Beta-1,4-galactosyltransferase 2 (B4galt2), Mus musculus [Q9Z2Y2]

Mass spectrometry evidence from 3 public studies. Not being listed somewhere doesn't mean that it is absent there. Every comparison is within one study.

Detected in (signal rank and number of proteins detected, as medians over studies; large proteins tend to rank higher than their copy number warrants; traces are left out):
* MII oocytes — no. 2700 of 5200 (2 studies, 2200 to 3200)
* late 1-cell embryo — no. 3000 of 5200 (2 studies, 2300 to 3700)

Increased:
* oocytes isolated from mouse ovaries; postnatal day 5 vs day 2: 2.6× (n=6)